Striatin-3 (STRN3) in Homo sapiens (entries 1 to 235 of 706)

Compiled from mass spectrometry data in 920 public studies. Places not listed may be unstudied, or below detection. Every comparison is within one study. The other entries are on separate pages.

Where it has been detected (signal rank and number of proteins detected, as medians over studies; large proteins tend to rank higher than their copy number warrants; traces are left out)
• LM2 cells [no. 1100 of 7400 (1 study)]
• VL-17A cells [no. 1100 of 6100 (1 study)]
• DU145 cells [no. 1100 of 6200 (2 studies, 820 to 1500)]
• testis [no. 1100 of 5700 (1 study)]
• COR-L24 cells [no. 1400 of 8500 (1 study)]
• BLM cells [no. 1400 of 7700 (1 study)]
• SK-MEL-147 cells [no. 1400 of 8000 (1 study)]
• HepAD38 cells [no. 1100 of 4400 (1 study)]
• platelets [no. 990 of 3500 (5 studies, 780 to 1700)]
• Huh7 cells (Homo sapiens with SARS coronavirus) [no. 1400 of 6500 (1 study)]
• TIG-3 cells [no. 1400 of 6700 (1 study)]
• naive pluripotent stem cells [no. 1200 of 4300 (1 study)]
• pancreatic cancer cells [no. 1500 of 7000 (2 studies, 1300 to 1700)]
• NB1 cells [no. 1700 of 8300 (2 studies, 1600 to 1800)]
• Huh7 cells [no. 1500 of 6900 (13 studies, middle half 870 to 2100)]
• MO3.13 cells [no. 820 of 2000 (1 study)]
• HaCaT cells (Homo sapiens with Human alphaherpesvirus 1) [no. 1400 of 5800 (1 study)]
• LS1034 cells [no. 1700 of 7900 (1 study)]
• bronchial epithelial cells (Homo sapiens with Severe acute respiratory syndrome-related coronavirus) [no. 1400 of 5400 (1 study)]
• GSC456 glioblastoma stem cells [no. 1600 of 7000 (1 study)]
• fibroblasts (Homo sapiens with human cytomegalovirus) [no. 1600 of 6600 (1 study)]
• choroid plexus organoids [no. 1500 of 6300 (1 study)]
• fibroblasts (Homo sapiens with Murine respirovirus) [no. 1700 of 7300 (1 study)]
• lung adenocarcinoma cells [no. 1600 of 7100 (2 studies, 1200 to 2100)]
• bronchial epithelial cells (Homo sapiens with Severe acute respiratory syndrome coronavirus 2) [no. 1400 of 5400 (1 study)]
• low-grade serous ovarian cancer cells [no. 1200 of 3400 (1 study)]
• NCI-H1975 cells [no. 1500 of 5500 (2 studies, 1100 to 1800)]
• stem cell-derived cardiomyocyte aggregates [no. 1300 of 4000 (1 study)]
• TT cells [no. 1800 of 8100 (1 study)]
• Huh7 cells (Homo sapiens with MERS coronavirus) [no. 1700 of 6900 (1 study)]
• A1847 cells [no. 1400 of 4400 (1 study)]
• bronchial epithelial cells [no. 1500 of 5500 (1 study)]
• mesenchymal stem cells [no. 1700 of 6300 (3 studies, 1600 to 1700)]
• EA.hy926 cells [no. 1900 of 7900 (2 studies)]
• brainstem organoids [no. 1200 of 3000 (1 study)]
• cultured adipocytes [no. 1700 of 6000 (1 study)]
• medulloblastoma tumor [no. 2000 of 8300 (1 study)]
• SKOV3-IP1 cells [no. 1700 of 6300 (1 study)]
• A2780 cells [no. 1900 of 7300 (3 studies, 1200 to 2000)]
• renal proximal tubular epithelial cells (Homo sapiens with BK polyomavirus) [no. 1900 of 7500 (1 study)]
• fibroblasts [no. 1800 of 6800 (5 studies, 1600 to 4000)]
• renal proximal tubular epithelial cells [no. 1900 of 7500 (1 study)]
• SCC13 cells [no. 1500 of 4400 (1 study)]
• lentoid bodies [no. 2100 of 8700 (1 study)]
• KURAMOCHI cells [no. 1600 of 5100 (1 study)]
• HepG2 cells [no. 1800 of 6200 (19 studies, middle half 1400 to 2000)]
• osteoblasts [no. 1900 of 7100 (1 study)]
• SU.86.86 cells [no. 2000 of 7900 (1 study)]
• mammary xenograft tumor (Homo sapiens with Mus musculus) [no. 2000 of 8100 (1 study)]
• iPSC-derived retinal pigment epithelium [no. 2000 of 7600 (1 study)]
• U-87 MG cells [no. 2000 of 7900 (2 studies, 2000 to 2100)]
• HEK293 Flp-In cells [no. 2100 of 8400 (1 study)]
• fibroblasts (Homo sapiens with Human betaherpesvirus 5) [no. 1900 of 6900 (1 study)]
• urothelial cells [no. 2000 of 7500 (1 study)]
• placenta barrier model [no. 1900 of 7000 (1 study)]
• iPSC-derived neuronal cells [no. 2000 of 7600 (1 study)]
• vertebra bone marrow [no. 1700 of 5400 (1 study)]
• urothelial cells (Homo sapiens with BK polyomavirus) [no. 2000 of 7500 (1 study)]
• 1321N1 cells [no. 2400 of 11000 (1 study)]
• stratum corneum [no. 1400 of 3500 (1 study)]
• induced neurons [no. 1900 of 6700 (4 studies, 1800 to 3000)]
• premotor cortex [no. 1400 of 3700 (1 study)]
• PSN1 cells [no. 2200 of 8900 (1 study)]
• LS180 cells [no. 2500 of 11000 (1 study)]
• HFFF-TERT fibroblasts (Homo sapiens with Human betaherpesvirus 5) [no. 2000 of 7000 (2 studies, 1700 to 2200)]
• blood platelets [no. 1500 of 3700 (2 studies, 1300 to 1600)]
• Huh-7 Lunet cells [no. 1200 of 2700 (1 study)]
• SK-MEL-28 cells [no. 2500 of 11000 (1 study)]
• Huh7 cells (Homo sapiens with Severe acute respiratory syndrome coronavirus 2) [no. 2100 of 7600 (1 study)]
• BT40 cells [no. 1700 of 4600 (1 study)]
• iPSC-derived cardiomyocytes [no. 1700 of 4600 (6 studies, 1200 to 2500)]
• bone marrow reticulocytes [no. 1000 of 1700 (1 study)]
• organotypic epidermis [no. 2000 of 6700 (1 study)]
• induced pluripotent stem cells [no. 2100 of 7300 (17 studies, middle half 1700 to 2900)]
• LNCaP cells [no. 2000 of 6300 (5 studies, 1600 to 3600)]
• adrenal gland [no. 2000 of 6300 (3 studies, 1600 to 3900)]
• OV81.2 cells [no. 2100 of 7200 (1 study)]
• giant cell tumor of bone cells [no. 2100 of 7000 (1 study)]
• prefrontal cortex [no. 2300 of 8500 (1 study)]
• iPSC-derived dopaminergic neurons [no. 2400 of 8800 (1 study)]
• left atrium [no. 1800 of 5300 (1 study)]
• MRC-5 cells [no. 2000 of 5900 (1 study)]
• iPSC-derived cardiac cells [no. 2100 of 6800 (1 study)]
• HFF-1 cells (Homo sapiens with Human betaherpesvirus 5) [no. 1800 of 5100 (1 study)]
• T-REx-293 cells [no. 2200 of 7100 (2 studies, 1800 to 2500)]
• astrocytes [no. 1600 of 4000 (3 studies, 1500 to 1700)]
• iPSC-derived neurons [no. 2100 of 6800 (6 studies, 1300 to 2900)]
• cancer cell lines [no. 2200 of 6900 (2 studies, 2100 to 2200)]
• cardiac organoids [no. 1900 of 5200 (2 studies, 1600 to 2200)]
• iPSC-derived endothelial cells [no. 2100 of 6700 (1 study)]
• MRC-5 cells (Homo sapiens with Simian adenovirus Y25 with Severe acute respiratory syndrome coronavirus 2) [no. 2000 of 5900 (1 study)]
• UPMM2 cells [no. 1400 of 3000 (1 study)]
• RKO cells [no. 2000 of 5900 (7 studies, 1800 to 2600)]
• RD cells [no. 2300 of 7700 (2 studies, 2200 to 2400)]
• HLE-B3 cells [no. 1800 of 4600 (1 study)]
• peripheral blood leukocytes [no. 1700 of 4100 (1 study)]
• osteosarcoma cells [no. 2200 of 7100 (1 study)]
• cultured cancer cells [no. 2400 of 8300 (1 study)]
• kidney tubular epithelial cells [no. 2500 of 9200 (1 study)]
• coronary artery smooth muscle cells [no. 1600 of 3600 (2 studies, 1400 to 1800)]
• NCI-H929 cells [no. 2400 of 8500 (1 study)]
• medulloblastoma [no. 2300 of 7700 (2 studies, 1900 to 2700)]
• astrocytes (Homo sapiens with Human immunodeficiency virus 1 with Severe acute respiratory syndrome coronavirus 2) [no. 2000 of 5600 (1 study)]
• Purkinje cells [no. 1500 of 3400 (1 study)]
• retinal pigment epithelium [no. 2200 of 7100 (1 study)]
• hTERT RPE-1 cells [no. 2200 of 7100 (3 studies, 1700 to 2600)]
• BJ-5ta cells [no. 2100 of 6400 (1 study)]
• kidney tubules [no. 1900 of 5000 (1 study)]
• heart [no. 1600 of 3500 (2 studies, 1400 to 1800)]
• astrocytes (Homo sapiens with Severe acute respiratory syndrome coronavirus 2) [no. 2000 of 5600 (1 study)]
• iPSC-derived myoblasts [no. 2000 of 5700 (1 study)]
• hepatic stellate cells [no. 2200 of 6400 (1 study)]
• pluripotent stem cell-derived neurons [no. 1700 of 4100 (1 study)]
• skeletal muscle [no. 1500 of 3100 (8 studies, middle half 1400 to 1900)]
• synovial fibroblasts [no. 2100 of 6000 (1 study)]
• bone marrow mesenchymal stromal cells [no. 1900 of 4800 (2 studies)]
• SUM159PT cells [no. 2100 of 6000 (4 studies, 1900 to 3400)]
• embryonic stem cells [no. 2300 of 7100 (6 studies, 1500 to 2800)]
• A549-hACE2 cells (Homo sapiens with Severe acute respiratory syndrome coronavirus 2) [no. 2300 of 6700 (1 study)]
• Capan-2 cells [no. 1600 of 3600 (2 studies, 1500 to 1800)]
• H1944 cells [no. 1400 of 2700 (1 study)]
• CD34+ hematopoietic stem/progenitor cells [no. 2300 of 7000 (1 study)]
• right atrium [no. 2000 of 5200 (2 studies, 1900 to 2100)]
• KM12SM cells [no. 2300 of 6700 (1 study)]
• HaCaT cells [no. 2600 of 8400 (3 studies, 1400 to 3000)]
• colorectal tumor [no. 2500 of 8000 (2 studies, 1800 to 3200)]
• SNU-C5 cells (Homo sapiens with Escherichia coli) [no. 2700 of 9100 (1 study)]
• BxPC-3 cells [no. 1600 of 3300 (3 studies)]
• GAMG cells [no. 2300 of 7000 (2 studies, 2200 to 2500)]
• bone marrow plasma cells [no. 2000 of 4900 (2 studies, 1500 to 2500)]
• CaOV3 cells [no. 2000 of 5000 (1 study)]
• A549-hACE2 cells [no. 2300 of 6700 (1 study)]
• neutrophils [no. 1800 of 3900 (2 studies, 1400 to 2200)]
• lung microvascular endothelial cells [no. 1900 of 4600 (1 study)]
• thoracic aorta [no. 2300 of 6800 (1 study)]
• UPMM3 cells [no. 1600 of 3200 (1 study)]
• neuroblastoma cells [no. 1500 of 2700 (2 studies, 740 to 2200)]
• bile duct [no. 1900 of 4600 (1 study)]
• ERα-CALUX cells [no. 2000 of 4700 (1 study)]
• A549-ACE2 cells (Homo sapiens with Severe acute respiratory syndrome-related coronavirus) [no. 2200 of 5700 (1 study)]
• PL45 cells [no. 1400 of 2500 (1 study)]
• limbal epithelial stem cells [no. 1800 of 4100 (1 study)]
• pelvis bone marrow [no. 2100 of 5500 (1 study)]
• HAP1 cells [no. 2400 of 7100 (11 studies, middle half 2100 to 3000)]
• CFPAC-1 cells [no. 1300 of 2200 (2 studies, 1100 to 1500)]
• patient-derived glioblastoma cells [no. 1800 of 4100 (1 study)]
• subcutaneous adipose tissue [no. 2000 of 4800 (2 studies, 1500 to 2500)]
• middle temporal gyrus [no. 1600 of 3200 (1 study)]
• Huh7 cells (Homo sapiens with Poliovirus) [no. 1200 of 1800 (1 study)]
• neuroepithelial stem cells [no. 1600 of 3200 (1 study)]
• EGI-1 cells [no. 2200 of 5800 (1 study)]
• cerebellum [no. 1800 of 3800 (1 study)]
• A549-ACE2 cells [no. 2200 of 5700 (3 studies, 2000 to 2400)]
• heart left ventricle [no. 2100 of 5500 (3 studies, 2000 to 2300)]
• neural stem cells [no. 2700 of 8400 (2 studies, 2300 to 3000)]
• HCT116 cells [no. 2200 of 5700 (28 studies, middle half 1700 to 2500)]
• A549 cells (Homo sapiens with Influenza A virus) [no. 2500 of 7100 (4 studies, 2200 to 2800)]
• iPSC-derived cortical neurons [no. 2200 of 5500 (2 studies, 990 to 3300)]
• skin fibroblasts [no. 1900 of 4300 (8 studies, middle half 1500 to 2000)]
• hESC-derived organoids [no. 2500 of 7200 (1 study)]
• trophoblast stem cells [no. 2100 of 5200 (2 studies, 1300 to 2900)]
• iPSC-derived neural cells [no. 2700 of 8300 (1 study)]
• coronary artery endothelial cells [no. 2000 of 4800 (2 studies, 2000 to 2100)]
• muscle-tendon tissue [no. 1600 of 3000 (1 study)]
• tumor pericytes [no. 2200 of 5600 (1 study)]
• Jurkat cells [no. 2400 of 6500 (13 studies, middle half 2000 to 2600)]
• SK-OV-3 cells [no. 2000 of 4800 (3 studies, 1700 to 2400)]
• mammary epithelial and breast cancer cell lines [no. 1900 of 4300 (1 study)]
• dermal fibroblasts [no. 2200 of 5700 (9 studies, middle half 2000 to 2600)]
• Panc 10.05 cells [no. 2200 of 5500 (1 study)]
• bone marrow mesenchymal stem cells [no. 2200 of 5500 (2 studies, 2100 to 2300)]
• cholangiocytes [no. 2600 of 7500 (1 study)]
• midbrain organoids [no. 2000 of 4400 (2 studies, 1100 to 2800)]
• SNU-C5 cells [no. 2600 of 8000 (1 study)]
• NCI-H2030 cells [no. 2200 of 5600 (2 studies, 2100 to 2300)]
• RPE1 cells [no. 2000 of 4600 (3 studies, 2000 to 3000)]
• A431 cells [no. 2700 of 8000 (2 studies, 1700 to 3600)]
• iPSC-derived astrocytes [no. 2500 of 6900 (3 studies, 2300 to 3800)]
• trophectoderm stem cells [no. 1600 of 3000 (1 study)]
• HEK293T cells (Homo sapiens with Severe acute respiratory syndrome coronavirus 2) [no. 2200 of 5200 (1 study)]
• RMG-1 cells [no. 1500 of 2500 (1 study)]
• left ventricle [no. 2100 of 5000 (5 studies, 2000 to 2800)]
• kidney cortex [no. 2300 of 6200 (1 study)]
• low-grade serous ovarian carcinoma cell lines [no. 2200 of 5500 (1 study)]
• SK-N-BE(2) cells [no. 2400 of 6600 (2 studies, 2200 to 2600)]
• cancer-associated fibroblasts [no. 2400 of 6700 (2 studies, 1800 to 3100)]
• OVCAR-8 cells [no. 2300 of 6000 (3 studies, 1600 to 2800)]
• 1BR3-hTERT cells [no. 2600 of 7400 (1 study)]
• AGS cells [no. 2200 of 5300 (3 studies, 1100 to 2600)]
• temporal cortex [no. 2100 of 4800 (2 studies, 1800 to 2300)]
• urothelial tumoroids [no. 1900 of 3800 (1 study)]
• A549 cells [no. 2400 of 6500 (23 studies, middle half 2300 to 2900)]
• cardiac fibroblasts [no. 1700 of 3200 (2 studies, 1600 to 1800)]
• sensorimotor cortex [no. 1700 of 3200 (1 study)]
• A549-ACE2 cells (Homo sapiens with Severe acute respiratory syndrome coronavirus 2) [no. 2300 of 5700 (3 studies, 2100 to 2400)]
• H1299 cells [no. 2600 of 7300 (3 studies, 2200 to 2600)]
• IGROV1 cells [no. 2200 of 5200 (1 study)]
• Caco-2 cells [no. 2200 of 5200 (5 studies, 1900 to 2900)]
• peripheral blood mononuclear cells [no. 2400 of 6100 (4 studies, 2000 to 2900)]
• SiHa cells (Homo sapiens with Human papillomavirus type 16) [no. 1900 of 3900 (1 study)]
• KGN cells [no. 2000 of 4100 (3 studies, 1600 to 2000)]
• K029A cells [no. 2500 of 6600 (1 study)]
• colon [no. 2400 of 5800 (2 studies, 1700 to 3000)]
• BT-474 cells [no. 2400 of 5800 (4 studies, 2200 to 3800)]
• Flp-In 293 cells [no. 2700 of 7700 (1 study)]
• perirhinal cortex [no. 2200 of 4900 (1 study)]
• 451Lu cells [no. 2000 of 4000 (1 study)]
• MNT-1 cells [no. 2400 of 5800 (2 studies, 1400 to 3300)]
• PC-3 cells [no. 2500 of 6400 (9 studies, middle half 2200 to 2500)]
• HFF-1 cells [no. 2100 of 4700 (4 studies, 1800 to 2500)]
• BT-549 cells [no. 2600 of 7000 (3 studies, 2100 to 3800)]
• Hep3B2.1-7 cells [no. 2500 of 6600 (1 study)]
• interventricular septum [no. 2300 of 5400 (1 study)]
• cerebral organoids [no. 2600 of 6800 (5 studies, 1300 to 3200)]
• HPAF-II cells [no. 1600 of 2700 (3 studies, 1200 to 1600)]
• gingival fibroblasts (Homo sapiens with Human alphaherpesvirus 1) [no. 2300 of 5200 (1 study)]
• patient-derived tumoroids [no. 2600 of 6600 (1 study)]
• U2OS cells [no. 2600 of 6600 (13 studies, middle half 2300 to 3100)]
• A549 cells (Homo sapiens with Influenza B virus) [no. 2300 of 5300 (1 study)]
• induced hepatocytes [no. 2400 of 5900 (1 study)]
• ovarian tumor [no. 2700 of 7300 (3 studies, 2500 to 2700)]
• A549 cells (Homo sapiens with Simian adenovirus Y25 with Severe acute respiratory syndrome coronavirus 2) [no. 2500 of 6400 (1 study)]
• RPTEC/TERT1 cells [no. 1800 of 3300 (2 studies, 1800 to 1900)]
• H441 cells [no. 2800 of 7700 (2 studies, 2300 to 3300)]
• Merkel cell carcinoma xenograft tumor (Homo sapiens with Mus musculus) [no. 3300 of 11000 (1 study)]
• cultured breast cell line [no. 2600 of 6900 (1 study)]
• skeletal muscle myotubes [no. 1900 of 3400 (2 studies, 1300 to 2400)]
• 1411H cells [no. 1400 of 2100 (1 study)]
• HCT-15 cells [no. 2400 of 5900 (2 studies, 2100 to 2800)]
• keratinocytes [no. 2000 of 4000 (5 studies, 180 to 2500)]
• HPAC cells [no. 2100 of 4300 (2 studies, 1600 to 2500)]
• pancreatic ductal adenocarcinoma xenograft (Homo sapiens with Mus musculus) [no. 1700 of 2800 (1 study)]
• C-28/I2 cells [no. 2000 of 3800 (1 study)]
• HEL cells [no. 2400 of 5500 (1 study)]
• breast tumor [no. 2200 of 4900 (3 studies, 2100 to 3900)]